**hisE – Phosphoribosyl-ATP pyrophosphatase, Methanococcus maripaludis [P62348]**

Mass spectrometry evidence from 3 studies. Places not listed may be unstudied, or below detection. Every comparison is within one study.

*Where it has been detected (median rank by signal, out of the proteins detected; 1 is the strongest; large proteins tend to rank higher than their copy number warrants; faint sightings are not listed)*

- cultured cells [rank 370 of 730 (3 studies, 300 to 390)]
- cultured cells (Methanococcus maripaludis with Desulfovibrio vulgaris) [rank 900 of 3000 (1 study)]

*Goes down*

- HR2 coculture sample 300 vs ancestral coculture — syntrophic coculture of Methanococcus maripaludis and Desulfovibrio vulgaris — 2.9× (n=5)
- HR2 coculture sample 1000 vs ancestral coculture — syntrophic coculture of Methanococcus maripaludis and Desulfovibrio vulgaris — 6.5× (n=5)